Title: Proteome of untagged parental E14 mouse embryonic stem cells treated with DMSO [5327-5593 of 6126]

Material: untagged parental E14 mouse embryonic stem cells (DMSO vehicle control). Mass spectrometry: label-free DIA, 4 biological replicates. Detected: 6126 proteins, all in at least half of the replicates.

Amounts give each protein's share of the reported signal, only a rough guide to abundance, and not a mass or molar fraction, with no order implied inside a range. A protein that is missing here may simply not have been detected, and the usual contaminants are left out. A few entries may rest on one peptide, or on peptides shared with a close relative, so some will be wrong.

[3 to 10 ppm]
Symbol	Name
Alms1	Centrosome-associated protein ALMS1
Ankrd27	Ankyrin repeat domain-containing protein 27
Asap1	Arf-GAP with SH3 domain, ANK repeat and PH domain-containing protein 1
Atf7	Cyclic AMP-dependent transcription factor ATF-7
B4galnt3	Beta-1,4-N-acetylgalactosaminyltransferase 3
Bcl3	B-cell lymphoma 3 protein homolog
C1s2	Complement C1s-1 subcomponent
Cchcr1	Coiled-coil alpha-helical rod protein 1
Cdk6	Cyclin-dependent kinase 6
Cetn1/Cetn2	Centrin-1
Cic	Protein capicua homolog
Clip1	CAP-Gly domain-containing linker protein 1
Ctnnbip1	Beta-catenin-interacting protein 1
Dennd1b	DENN domain-containing protein 1B
Dnph1	5-hydroxymethyl-dUMP N-hydrolase
Elf3	ETS-related transcription factor Elf-3
Esco1	N-acetyltransferase ESCO1
Fam169b	Protein FAM169B
Fmnl3	Formin-like protein 3
Fut8	Alpha-(1,6)-fucosyltransferase
Galnt7	N-acetylgalactosaminyltransferase 7
Golm2	Protein GOLM2
Gpbp1l1	Vasculin-like protein 1
Hmgcr	3-hydroxy-3-methylglutaryl-coenzyme A reductase
Hsdl2	Hydroxysteroid dehydrogenase-like protein 2
Isca1	Iron-sulfur cluster assembly 1 homolog, mitochondrial
Itfg2	KICSTOR complex protein ITFG2
Kif16b	Kinesin-like protein KIF16B
Limd1	LIM domain-containing protein 1
Lrig2	Leucine-rich repeats and immunoglobulin-like domains protein 2
Lrrc1	Leucine-rich repeat-containing protein 1
Lrrc8d	Volume-regulated anion channel subunit LRRC8D
Man1a2	Mannosyl-oligosaccharide 1,2-alpha-mannosidase IB
Map9	Microtubule-associated protein 9
Mcu	Calcium uniporter protein, mitochondrial
Mettl8	tRNA N(3)-cytidine methyltransferase METTL8, mitochondrial
Mex3d	RNA-binding protein MEX3D
Mtmr3	Phosphatidylinositol-3,5-bisphosphate 3-phosphatase MTMR3
Myl6b	Myosin light chain 6B
Nf2	Merlin
Nme3	Nucleoside diphosphate kinase 3
Nmnat1	Nicotinamide/nicotinic acid mononucleotide adenylyltransferase 1
Nopchap1	NOP protein chaperone 1
Oxnad1	Oxidoreductase NAD-binding domain-containing protein 1
Pard6g	Partitioning defective 6 homolog gamma
Pcgf2	Polycomb group RING finger protein 2
Pde4d	3',5'-cyclic-AMP phosphodiesterase 4D
Pja1	E3 ubiquitin-protein ligase Praja-1
Plscr1	Phospholipid scramblase 1
Prr11	Proline-rich protein 11
Ptrh1	Probable peptidyl-tRNA hydrolase
Slc25a12/Slc25a13	Electrogenic aspartate/glutamate antiporter SLC25A12, mitochondrial
Snai1	Zinc finger protein SNAI1
Spint2	Kunitz-type protease inhibitor 2
Syce2	Synaptonemal complex central element protein 2
Talpid3	Protein TALPID3
Taok3	Serine/threonine-protein kinase TAO3
Tcf12	Transcription factor 12
Tmem222	Transmembrane protein 222
Tyw1	S-adenosyl-L-methionine-dependent tRNA 4-demethylwyosine synthase TYW1
Usp54	Ubiquitin carboxyl-terminal hydrolase 54
Zcrb1	Zinc finger CCHC-type and RNA-binding motif-containing protein 1
Zfp646	Zinc finger protein 646
Zfp91	E3 ubiquitin-protein ligase ZFP91
Zkscan3	Zinc finger protein with KRAB and SCAN domains 3
Zmynd11	Zinc finger MYND domain-containing protein 11

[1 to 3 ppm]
Gene name	Protein
Abhd14b	Putative protein-lysine deacylase ABHD14B
Adipor1	Adiponectin receptor protein 1
Agap1	Arf-GAP with GTPase, ANK repeat and PH domain-containing protein 1
Amd2/Amd1	S-adenosylmethionine decarboxylase proenzyme 2
Anapc11	Anaphase-promoting complex subunit 11
Ankrd46	Ankyrin repeat domain-containing protein 46
Anpep	Aminopeptidase N
Arfip1	Arfaptin-1
Arhgef12	Rho guanine nucleotide exchange factor 12
Arl6	ADP-ribosylation factor-like protein 6
Arl6ip5	PRA1 family protein 3
Arpin	Arpin
Arsa	Arylsulfatase A
Atf7ip2	Activating transcription factor 7-interacting protein 2
Atxn7l3	Ataxin-7-like protein 3
B3galt6	Beta-1,3-galactosyltransferase 6
Bcor	BCL-6 corepressor
Bicd1	Protein bicaudal D homolog 1
Birc2	Baculoviral IAP repeat-containing protein 2
Bloc1s4	Biogenesis of lysosome-related organelles complex 1 subunit 4
Brme1	Break repair meiotic recombinase recruitment factor 1
Brms1l	Breast cancer metastasis-suppressor 1-like protein
C2cd5	C2 domain-containing protein 5
Ccdc91	Coiled-coil domain-containing protein 91
Ccnl1	Cyclin-L1
Cdc23	Cell division cycle protein 23 homolog
Cdc7	Cell division cycle 7-related protein kinase
Ceacam1	Cell adhesion molecule CEACAM1
Cenpb	Major centromere autoantigen B
Cep72	Centrosomal protein of 72 kDa
Cep97	Centrosomal protein of 97 kDa
Cgnl1	Cingulin-like protein 1
Cnnm3	Metal transporter CNNM3
Cntrob	Centrobin
Cog3	Conserved oligomeric Golgi complex subunit 3
Cop1	E3 ubiquitin-protein ligase COP1
Coq5	2-methoxy-6-polyprenyl-1,4-benzoquinol methylase, mitochondrial
Crbn	Protein cereblon
Cry2	Cryptochrome-2
Ctnnd2	Catenin delta-2
Cyb5r4	Cytochrome b5 reductase 4
Dazl	Deleted in azoospermia-like
Dgcr6	Protein DGCR6
Dmwd	Dystrophia myotonica WD repeat-containing protein
Dnajc1	DnaJ homolog subfamily C member 1
Dock11	Dedicator of cytokinesis protein 11
Donson	Protein downstream neighbor of Son
DSCC1	Sister chromatid cohesion protein DCC1
Dtx3l	E3 ubiquitin-protein ligase DTX3L
Dusp3	Dual specificity protein phosphatase 3
Dynlt1	Dynein light chain Tctex-type 1
Egfl7	Epidermal growth factor-like protein 7
Engase	Cytosolic endo-beta-N-acetylglucosaminidase
Epcam	Epithelial cell adhesion molecule
Erlec1	Endoplasmic reticulum lectin 1
F11r	Junctional adhesion molecule A
Faap100	Fanconi anemia core complex-associated protein 100
Fadd	FAS-associated death domain protein
Fam117b	Protein FAM117B
Fam234a	Protein FAM234A
Fancd2	Fanconi anemia group D2 protein homolog
Fbrs	Probable fibrosin-1
Fbxo3	F-box only protein 3
Fgf4	Fibroblast growth factor 4
Fry	Protein furry homolog
Fyco1	FYVE and coiled-coil domain-containing protein 1
Gja1	Gap junction alpha-1 protein
Glmn	Glomulin
Glt1d1	Glycosyltransferase 1 domain-containing protein 1
Golga7	Golgin subfamily A member 7
Gpatch2	G patch domain-containing protein 2
Gprasp2	G-protein coupled receptor-associated sorting protein 2
Gzf1	GDNF-inducible zinc finger protein 1
Herpud1	Homocysteine-responsive endoplasmic reticulum-resident ubiquitin-like domain member 1 protein
Hyls1	Centriolar and ciliogenesis-associated protein HYLS1
Ift74	Intraflagellar transport protein 74 homolog
Igsf3	Immunoglobulin superfamily member 3
Ikbip	Inhibitor of nuclear factor kappa-B kinase-interacting protein
Il1rl1	Interleukin-1 receptor-like 1
Ints2	Integrator complex subunit 2
Itpr1	Inositol 1,4,5-trisphosphate-gated calcium channel ITPR1
Jmy	Junction-mediating and -regulatory protein
Kif18a	Kinesin-like protein KIF18A
Krt18	Keratin, type I cytoskeletal 18
Lifr	Leukemia inhibitory factor receptor
Lin28b/Lin28a	Protein lin-28 homolog B
Lpar1	Lysophosphatidic acid receptor 1
Macrod1	ADP-ribose glycohydrolase MACROD1
Maml1	Mastermind-like protein 1
Man2a1	Alpha-mannosidase 2
Map1a	Microtubule-associated protein 1A
Mast4	Microtubule-associated serine/threonine-protein kinase 4
Mcm9	DNA helicase MCM9
Mcph1	Microcephalin
Mrpl10	Large ribosomal subunit protein uL10m
Mrpl20	Large ribosomal subunit protein bL20m
Mtcl3	Microtubule cross-linking factor 3
Mtrf1	Peptide chain release factor 1, mitochondrial
Mtrf1l	Peptide chain release factor 1-like, mitochondrial
Mycn	N-myc proto-oncogene protein
Ndel1	Nuclear distribution protein nudE-like 1
Ndufaf5	Arginine-hydroxylase NDUFAF5, mitochondrial
Ndufaf8	NADH dehydrogenase [ubiquinone] 1 alpha subcomplex assembly factor 8
Nedd4l	E3 ubiquitin-protein ligase NEDD4-like
Nenf	Neudesin
Net1	Neuroepithelial cell-transforming gene 1 protein
Nfatc3	Nuclear factor of activated T-cells, cytoplasmic 3
Ntn1	Netrin-1
Nudt19	Acyl-coenzyme A diphosphatase NUDT19
Nxn	Nucleoredoxin
Optn	Optineurin
Osbpl10	Oxysterol-binding protein-related protein 10
Otud6a	OTU domain-containing protein 6A
Otulin	Ubiquitin thioesterase otulin
Palb2	Partner and localizer of BRCA2
Parvb	Beta-parvin
Pcdhga4	Protocadherin gamma-A4
Pcolce	Procollagen C-endopeptidase enhancer 1
Pcyox1	Prenylcysteine oxidase 1
Pdk1	[Pyruvate dehydrogenase (acetyl-transferring)] kinase isozyme 1, mitochondrial
Pi4ka	Phosphatidylinositol 4-kinase alpha
Piezo1	Piezo-type mechanosensitive ion channel component 1
Plcd3	1-phosphatidylinositol 4,5-bisphosphate phosphodiesterase delta-3
Plekhm1	Pleckstrin homology domain-containing family M member 1
Polr1has	RNA polymerase I subunit H
Ppp3r1	Calcineurin subunit B type 1
Pprc1	Peroxisome proliferator-activated receptor gamma coactivator-related protein 1
Prkaa2	5'-AMP-activated protein kinase catalytic subunit alpha-2
Prr14	Proline-rich protein 14
Psen1	Presenilin-1
Ptov1	Prostate tumor-overexpressed gene 1 protein homolog
Pttg1	Securin
Rab2b	Ras-related protein Rab-2B
Rad9a	Cell cycle checkpoint control protein RAD9A
Ralgapa1	Ral GTPase-activating protein subunit alpha-1
Rdh13	Retinol dehydrogenase 13
Reep5	Receptor expression-enhancing protein 5
Relb	Transcription factor RelB
Rfwd3	E3 ubiquitin-protein ligase RFWD3
Rimoc1	RAB7A-interacting MON1-CCZ1 complex subunit 1
Rmnd5a	E3 ubiquitin-protein ligase RMND5A
Rnd3	Rho-related GTP-binding protein RhoE
Rp2	Protein XRP2
Rps6ka5	Ribosomal protein S6 kinase alpha-5
Saysd1	SAYSvFN domain-containing protein 1
Scamp1	Secretory carrier-associated membrane protein 1
Scamp2	Secretory carrier-associated membrane protein 2
Scnm1	Sodium channel modifier 1
Sec63	Translocation protein SEC63 homolog
Septin8	Septin-8
Sgk3	Serine/threonine-protein kinase Sgk3
Sh3rf1	E3 ubiquitin-protein ligase SH3RF1
Sik1	Serine/threonine-protein kinase SIK1
Ska1	SKA complex subunit 1
Slc23a2	Solute carrier family 23 member 2
Slc29a1	Equilibrative nucleoside transporter 1
Slc44a2	Choline transporter-like protein 2
Snapc4	snRNA-activating protein complex subunit 4
Snx29	Sorting nexin-29
Sox7	Transcription factor SOX-7
Ssh1	Protein phosphatase Slingshot homolog 1
Stim1	Stromal interaction molecule 1
Svbp	Small vasohibin-binding protein
Synrg	Synergin gamma
Tab1	TGF-beta-activated kinase 1 and MAP3K7-binding protein 1
Taok2	Serine/threonine-protein kinase TAO2
Tasor2	Protein TASOR 2
Tbc1d31	TBC1 domain family member 31
Tbl1x	F-box-like/WD repeat-containing protein TBL1X
Tenm4	Teneurin-4
Tesk2	Dual specificity testis-specific protein kinase 2
Tm2d2	TM2 domain-containing protein 2
Tmed1	Transmembrane emp24 domain-containing protein 1
Tmed4	Transmembrane emp24 domain-containing protein 4
Tmem165	Putative divalent cation/proton antiporter TMEM165
Trarg1	Trafficking regulator of GLUT4 1
Trim32	E3 ubiquitin-protein ligase TRIM32
Trim35	E3 ubiquitin-protein ligase TRIM35
Tsc1	Hamartin
Tsen54	tRNA-splicing endonuclease subunit Sen54
Tspan31	Tetraspanin-31
Ttc14	Tetratricopeptide repeat protein 14
Tubgcp2	Gamma-tubulin complex component 2
Tysnd1	Peroxisomal leader peptide-processing protease
Ube2e3	Ubiquitin-conjugating enzyme E2 E3
Ube2g2	Ubiquitin-conjugating enzyme E2 G2
Ubr1	E3 ubiquitin-protein ligase UBR1
Ubxn8	UBX domain-containing protein 8
Uckl1	Uridine-cytidine kinase-like 1
Vamp4	Vesicle-associated membrane protein 4
Vps8	Vacuolar protein sorting-associated protein 8 homolog
Wdr48	WD repeat-containing protein 48
Yipf6	Protein YIPF6
Zcchc7	Zinc finger CCHC domain-containing protein 7
Zfand5	AN1-type zinc finger protein 5
Zfhx2	Zinc finger homeobox protein 2
Zfp36l2/Zfp36l1	mRNA decay activator protein ZFP36L2
Znf112	Zinc finger protein 112
Znf131	Zinc finger protein 131
Znf354c	Zinc finger protein 354C
Znf865	Zinc finger protein 865